Homo sapiens Exosome complex component 10 (EXOSC10) (entries 1 to 243 of 730)

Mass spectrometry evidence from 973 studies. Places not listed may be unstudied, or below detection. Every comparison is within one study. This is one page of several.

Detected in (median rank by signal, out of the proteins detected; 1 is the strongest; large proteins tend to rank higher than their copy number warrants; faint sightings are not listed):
osteosarcoma cells | rank 200 of 7100 (1 study)
LM2 cells | rank 210 of 7400 (1 study)
giant cell tumor of bone cells | rank 240 of 7000 (1 study)
cardiac organoids | rank 270 of 6600 (1 study)
bone marrow mesenchymal stem cells | rank 280 of 7100 (1 study)
RC-K8 cells | rank 310 of 7800 (1 study)
1BR3-hTERT cells | rank 400 of 7400 (1 study)
SNU-C5 cells (Homo sapiens with Escherichia coli) | rank 450 of 9100 (1 study)
stem cell-derived cerebral organoids | rank 380 of 5600 (1 study)
SNU-C5 cells | rank 450 of 8000 (1 study)
fibroblasts (Homo sapiens with Human betaherpesvirus 5) | rank 420 of 6900 (1 study)
1321N1 cells | rank 550 of 11000 (1 study)
ovarian clear cell carcinoma cells | rank 430 of 6100 (1 study)
D283 Med cells | rank 570 of 9600 (1 study)
NALM-6 cells | rank 590 of 8100 (1 study)
NCI-H1568 cells | rank 560 of 7200 (1 study)
embryoid bodies | rank 570 of 7200 (1 study)
MDA-MB-231-LM2 cells | rank 510 of 5600 (1 study)
HLE-B3 cells | rank 490 of 4600 (1 study)
osteoblasts | rank 600 of 7100 (1 study)
cervical squamous cell carcinoma cells | rank 580 of 6300 (1 study)
KYSE-270 cells | rank 670 of 8300 (1 study)
CHME3 cells | rank 450 of 3800 (1 study)
HaCaT cells (Homo sapiens with Human alphaherpesvirus 1) | rank 580 of 5800 (1 study)
THP-1 macrophages (Homo sapiens with Vaccinia virus) | rank 650 of 7200 (1 study)
OCI-Ly1 cells | rank 680 of 7900 (1 study)
SF188 cells | rank 410 of 2800 (1 study)
TEX cells | rank 640 of 6800 (1 study)
JJN-3 cells | rank 740 of 8400 (1 study)
A549 cells (Homo sapiens with Simian adenovirus Y25 with Severe acute respiratory syndrome coronavirus 2) | rank 650 of 6400 (1 study)
293T cells (Homo sapiens with Severe acute respiratory syndrome coronavirus 2) | rank 710 of 7600 (1 study)
Huh7 cells (Homo sapiens with MERS coronavirus) | rank 680 of 6900 (1 study)
Hep3B2.1-7 cells | rank 680 of 6600 (1 study)
SNU-423 cells | rank 680 of 6600 (1 study)
MOLT-4 cells | rank 640 of 5600 (2 studies, 400 to 880)
MEL202 R625G-DEG cells | rank 790 of 7900 (1 study)
iPSC-derived neural cells | rank 820 of 8300 (1 study)
SKM-1 cells | rank 700 of 6000 (1 study)
TIG-3 cells | rank 740 of 6700 (1 study)
A-498 cells | rank 780 of 7400 (1 study)
A549-hACE2 cells (Homo sapiens with Severe acute respiratory syndrome coronavirus 2) | rank 750 of 6700 (1 study)
N/TERT-1 keratinocytes | rank 760 of 6900 (1 study)
embryonic stem cells | rank 780 of 7100 (6 studies, 410 to 1800)
OCI-AML2 cells | rank 670 of 5200 (2 studies, 650 to 700)
OCI-AML5 cells | rank 720 of 5900 (1 study)
A549-hACE2 cells | rank 770 of 6700 (1 study)
SU.86.86 cells | rank 860 of 7900 (1 study)
cancer cell lines | rank 810 of 6900 (2 studies, 400 to 1200)
NCI-H929 cells | rank 900 of 8500 (1 study)
mesangial cells | rank 820 of 6800 (1 study)
LS180 cells | rank 1000 of 11000 (1 study)
KBM-7 cells | rank 860 of 7500 (1 study)
LNCaP AI cells | rank 820 of 6700 (1 study)
Flp-In T-REx 293 cells | rank 910 of 8300 (1 study)
RKO cells | rank 760 of 5600 (8 studies, middle half 580 to 920)
iPSC-derived neuronal cells | rank 900 of 7600 (1 study)
Ewing sarcoma xenograft tumors (Homo sapiens with Mus musculus) | rank 790 of 5600 (1 study)
A549 cells (Homo sapiens with Human adenovirus C serotype 5) | rank 800 of 5600 (1 study)
HFFF-TERT fibroblasts (Homo sapiens with Human betaherpesvirus 5) | rank 910 of 7000 (2 studies, 750 to 1100)
T2 cells | rank 750 of 4700 (1 study)
MCF7 and T47D cells | rank 950 of 7400 (1 study)
MD55A3 cells | rank 980 of 7700 (1 study)
KM12L4a cells | rank 840 of 5600 (1 study)
BLM cells | rank 980 of 7700 (1 study)
RS4;11 cells | rank 850 of 5800 (1 study)
KG-1a cells | rank 870 of 6000 (1 study)
SIG-M5 cells | rank 860 of 5800 (1 study)
HT-1080 cells | rank 800 of 5000 (5 studies, 780 to 2800)
Merkel cell carcinoma xenograft tumor (Homo sapiens with Mus musculus) | rank 1200 of 11000 (1 study)
patient-derived tumoroids | rank 940 of 6600 (1 study)
Kasumi-1 cells | rank 780 of 4500 (3 studies, 770 to 800)
iPSC-derived cardiac cells | rank 960 of 6800 (1 study)
KG-1 cells | rank 910 of 6000 (1 study)
SK-MEL-147 cells | rank 1000 of 8000 (1 study)
T-ALL cells | rank 810 of 4800 (2 studies, 800 to 830)
HEL92.1.7 cells | rank 900 of 5800 (1 study)
GP2d cells | rank 920 of 6200 (1 study)
dermal microvascular endothelial cells | rank 970 of 6700 (2 studies, 520 to 1400)
Huh7 cells (Homo sapiens with SARS coronavirus) | rank 960 of 6500 (1 study)
luminal progenitor cells | rank 920 of 5800 (1 study)
testis | rank 910 of 5700 (1 study)
EOL-1 cells | rank 920 of 5900 (1 study)
A673 cells | rank 940 of 5900 (2 studies, 660 to 1200)
induced pluripotent stem cells | rank 1000 of 7300 (18 studies, middle half 940 to 1500)
CD34+ hematopoietic stem/progenitor cells | rank 1000 of 7000 (1 study)
SW1990 cells | rank 1000 of 7000 (1 study)
fibroblasts | rank 1100 of 7300 (3 studies, 770 to 1600)
prostate tumor orthograft (Homo sapiens with Mus musculus) | rank 670 of 3000 (1 study)
BT-549 cells | rank 1000 of 7000 (3 studies, 960 to 1500)
HFFF-TERT fibroblasts | rank 1000 of 6900 (2 studies, 940 to 1100)
Huh7 cells (Homo sapiens with Severe acute respiratory syndrome coronavirus 2) | rank 960 of 5900 (2 studies, 700 to 1200)
cultured cancer cells | rank 1100 of 8300 (1 study)
fibroblasts (Homo sapiens with Murine respirovirus) | rank 1100 of 7300 (1 study)
Hs 578T cells | rank 950 of 5600 (2 studies, 570 to 1300)
K029A cells | rank 1000 of 6600 (1 study)
pancreatic cancer cells | rank 1000 of 6300 (3 studies, 590 to 1600)
KM12C cells | rank 1000 of 6800 (1 study)
SK-N-BE(2) cells (Homo sapiens with Human alphaherpesvirus 3) | rank 960 of 5600 (1 study)
HFFF-TERT fibroblasts (Homo sapiens with Vaccinia virus) | rank 1100 of 6900 (2 studies, 920 to 1200)
KM12SM cells | rank 1100 of 6700 (1 study)
PLB-985 cells | rank 1000 of 5900 (1 study)
SEM cells | rank 1200 of 8100 (1 study)
A549-ACE2 cells (Homo sapiens with Severe acute respiratory syndrome coronavirus 2) | rank 980 of 5700 (3 studies, 370 to 2100)
gastric cancer cell lines | rank 1100 of 7500 (1 study)
PL-21 cells | rank 990 of 5700 (1 study)
SD-1 cells | rank 990 of 5700 (1 study)
A549-ACE2 cells | rank 990 of 5700 (3 studies, 330 to 2000)
ML-2 cells | rank 1000 of 5800 (1 study)
OV231 cells | rank 1100 of 7200 (1 study)
293T cells | rank 980 of 5400 (2 studies, 740 to 1200)
HFFF2 cells (Homo sapiens with Human betaherpesvirus 5) | rank 1100 of 6800 (1 study)
OECM-1 cells | rank 1100 of 6700 (1 study)
JeKo-1 cells | rank 1000 of 5500 (1 study)
OVCAR-8 cells | rank 1100 of 6300 (2 studies, 480 to 1700)
SUM159PT cells | rank 1000 of 5600 (5 studies, 620 to 2000)
SW480 and SW620 cells | rank 850 of 3700 (1 study)
cultured breast cell line | rank 1200 of 6900 (1 study)
lymphoma cell lines | rank 1400 of 9100 (1 study)
WM239A cells | rank 1200 of 7200 (1 study)
U-87 MG cells | rank 1300 of 7900 (2 studies, 1100 to 1400)
NBL-S cells | rank 890 of 3900 (1 study)
tumor | rank 1100 of 6200 (1 study)
SET-2 cells | rank 1100 of 5900 (1 study)
acute myeloid leukemia cells | rank 940 of 4300 (1 study)
Mono-Mac-6 cells | rank 1100 of 6000 (1 study)
GSC456 glioblastoma stem cells | rank 1200 of 7000 (1 study)
OCI-AML3 cells | rank 960 of 4300 (3 studies, 860 to 2200)
MIA PaCa-2 cells | rank 1100 of 6100 (9 studies, middle half 730 to 1900)
GAMG cells | rank 1200 of 7000 (2 studies, 1100 to 1400)
HBLAK cells | rank 730 of 2400 (1 study)
tumor pericytes | rank 1100 of 5600 (1 study)
VL-17A cells | rank 1200 of 6100 (1 study)
THP-1 cells (Homo sapiens with Semliki Forest virus) | rank 1100 of 4900 (1 study)
SK-MEL-28 cells | rank 1300 of 7000 (2 studies, 1000 to 1500)
AC16 cells (Homo sapiens with Severe acute respiratory syndrome coronavirus 2) | rank 1000 of 4400 (1 study)
Caco-2 cells (Homo sapiens with Severe acute respiratory syndrome coronavirus 2) | rank 1100 of 5100 (4 studies, 1000 to 1600)
B cells | rank 1100 of 4900 (2 studies, 640 to 1500)
SK-N-SH cells (Homo sapiens with Severe acute respiratory syndrome coronavirus 2) | rank 1000 of 4600 (1 study)
kidney tubular epithelial cells | rank 1500 of 9200 (1 study)
SCC13 cells | rank 1000 of 4400 (1 study)
MM6 cells | rank 1200 of 5900 (1 study)
U937 cells | rank 1100 of 5400 (6 studies, 710 to 2000)
iPSC-derived astrocytes (Homo sapiens with JC polyomavirus) | rank 1400 of 7600 (1 study)
T24 cells | rank 1200 of 5700 (3 studies, 480 to 2400)
A549 cells (Homo sapiens with Influenza A virus) | rank 1300 of 7100 (4 studies, 730 to 2900)
OV81.2 cells | rank 1300 of 7200 (1 study)
MO3.13 cells | rank 780 of 2400 (2 studies, 380 to 1200)
NCH82 cells | rank 810 of 2600 (1 study)
ARPE-19 cells | rank 1300 of 6600 (2 studies, 930 to 1700)
A1847 cells | rank 1100 of 4400 (1 study)
HCT116 cells | rank 1200 of 5300 (33 studies, middle half 830 to 1500)
MDA-MB-435 cells | rank 730 of 2000 (1 study)
UT-7 cells | rank 1200 of 5900 (1 study)
MDA-MB-468 cells | rank 1300 of 6200 (4 studies, 730 to 1500)
UM-UC-3 cells | rank 1000 of 4100 (2 studies, 780 to 1300)
hESC-derived organoids | rank 1400 of 7200 (1 study)
Panc 10.05 cells | rank 1200 of 5500 (1 study)
U1 cells (Homo sapiens with Human immunodeficiency virus 1) | rank 1300 of 6400 (1 study)
HUVEC-CS cells | rank 1300 of 5900 (1 study)
OKF6/TERT1 cells | rank 1100 of 4100 (1 study)
HL-60 cells | rank 1200 of 5400 (5 studies, 540 to 2100)
SK-BR-3 cells | rank 1200 of 5700 (2 studies, 680 to 1800)
bladder cancer cell lines | rank 1200 of 4900 (1 study)
T-REx-293 cells | rank 1400 of 7100 (2 studies, 1100 to 1700)
SW480 cells | rank 1400 of 6700 (8 studies, middle half 970 to 1700)
HEK293T cells | rank 1200 of 5100 (48 studies, middle half 880 to 1500)
U2OS cells | rank 1200 of 4800 (20 studies, middle half 850 to 1800)
iPS cells | rank 980 of 3400 (5 studies, 850 to 2600)
NLF cells | rank 1000 of 3600 (1 study)
AML blasts | rank 1300 of 5800 (2 studies, 1100 to 1500)
fibroblasts (Homo sapiens with human cytomegalovirus) | rank 1400 of 6600 (1 study)
synovial membrane | rank 1400 of 7000 (1 study)
SaOS-2 cells | rank 1300 of 5400 (2 studies, 960 to 1500)
A549 cells | rank 1400 of 6300 (28 studies, middle half 1000 to 2100)
KM12 cells | rank 1300 of 5500 (2 studies, 1200 to 1400)
LN-229 cells | rank 920 of 2900 (1 study)
Panc-1 cells | rank 1400 of 6600 (5 studies, 1100 to 3000)
urothelial tumoroids | rank 1100 of 3800 (1 study)
HPNE cells | rank 1200 of 4900 (1 study)
ME-1 cells | rank 1300 of 5800 (1 study)
foreskin fibroblasts | rank 1500 of 7200 (1 study)
T47D cells | rank 1300 of 5600 (5 studies, 730 to 2300)
HaCaT cells | rank 1500 of 7100 (4 studies, 590 to 2600)
HAP1 cells | rank 1500 of 7000 (12 studies, middle half 660 to 1900)
H460 cells | rank 1200 of 4800 (2 studies, 1100 to 1300)
urothelial cells (Homo sapiens with BK polyomavirus) | rank 1500 of 7500 (1 study)
Expi293F cells | rank 1000 of 3400 (1 study)
NB4 cells | rank 1200 of 4900 (2 studies, 850 to 1600)
MDA-MB-231 cells | rank 1200 of 4700 (33 studies, middle half 790 to 1900)
MKL-1 cells (Homo sapiens with Merkel cell polyomavirus) | rank 1100 of 3900 (1 study)
PSN1 cells | rank 1700 of 8900 (1 study)
Ewing sarcoma cells | rank 1500 of 7300 (1 study)
neural stem cells | rank 1600 of 8400 (2 studies, 1600 to 1700)
RH36 cells | rank 1200 of 4300 (1 study)
HMC3 cells | rank 1600 of 8100 (2 studies, 1300 to 1900)
Jurkat cells | rank 1400 of 6200 (17 studies, middle half 1200 to 2000)
LM3 cells | rank 1300 of 5300 (1 study)
MOLM-13 cells | rank 1300 of 4800 (4 studies, 480 to 1900)
imBMEP-A cells | rank 1100 of 3500 (1 study)
renal proximal tubular epithelial cells (Homo sapiens with BK polyomavirus) | rank 1600 of 7500 (1 study)
urothelial cells | rank 1600 of 7500 (1 study)
HPAF-II cells | rank 1300 of 4900 (1 study)
SH-SY5Y cells | rank 1600 of 7500 (13 studies, middle half 1200 to 1900)
SK-N-BE(2) cells | rank 1500 of 6600 (2 studies, 800 to 2200)
glioma stem cells | rank 1500 of 7000 (3 studies, 1200 to 2300)
HSMM-C3 cells | rank 1200 of 4100 (1 study)
HPAC cells | rank 1400 of 6100 (1 study)
CD4+ T cells | rank 1600 of 7700 (3 studies, 790 to 1800)
SK-MEL-2 cells | rank 1500 of 6600 (1 study)
renal proximal tubular epithelial cells | rank 1600 of 7500 (1 study)
mesenchymal stem cells | rank 1500 of 6900 (2 studies, 1400 to 1600)
trophectoderm-like cells | rank 1700 of 8600 (1 study)
HFFF-TERT fibroblasts (Homo sapiens with human cytomegalovirus) | rank 1400 of 5800 (1 study)
MelJuSo cells | rank 1300 of 5000 (2 studies, 960 to 1700)
neural progenitor cells | rank 1600 of 7300 (3 studies, 1500 to 2500)
peripheral blood mononuclear cells | rank 1500 of 6100 (4 studies, 1200 to 3100)
HFFF2 cells | rank 1600 of 6700 (1 study)
bone marrow plasma cells | rank 1500 of 5900 (1 study)
HEK293 cells | rank 1500 of 6000 (47 studies, middle half 920 to 1800)
KCNR cells | rank 1800 of 8700 (1 study)
WaGa cells (Homo sapiens with Merkel cell polyomavirus) | rank 1200 of 4200 (1 study)
PEO1 cells | rank 1500 of 6300 (1 study)
92-1 cells | rank 1000 of 2900 (1 study)
OCI cells | rank 1000 of 2900 (1 study)
prostate cancer cells | rank 1800 of 8400 (2 studies, 1500 to 2100)
451Lu cells | rank 1200 of 4000 (1 study)
A549 cells (Homo sapiens with Influenza B virus) | rank 1400 of 5300 (1 study)
Capan-2 cells | rank 1400 of 4900 (1 study)
mobilized peripheral blood CD34+ cells | rank 1800 of 8300 (1 study)
RD cells (Homo sapiens with Enterovirus A71) | rank 1000 of 2600 (1 study)
hTERT RPE-1 cells | rank 1700 of 7100 (3 studies, 690 to 3200)
SW620 cells | rank 1600 of 6500 (5 studies, 1000 to 1900)
low-grade serous ovarian cancer cells | rank 1100 of 3400 (1 study)
A549 cells (Homo sapiens with Severe acute respiratory syndrome coronavirus 2) | rank 1300 of 4100 (4 studies, 1100 to 1900)
LP-1 cells | rank 1800 of 8100 (1 study)
A375 cells | rank 1500 of 6000 (13 studies, middle half 900 to 2000)
OPM-2 cells | rank 1800 of 8100 (1 study)
HCCLM3 cells | rank 1500 of 5800 (1 study)
H9 embryonic stem cells | rank 1300 of 4600 (1 study)
OMM2.3 cells | rank 1100 of 3300 (1 study)
AsPC-1 cells | rank 1500 of 5300 (2 studies, 1200 to 1700)
Mast97 cells | rank 1900 of 8700 (1 study)
naive pluripotent stem cells | rank 1300 of 4300 (1 study)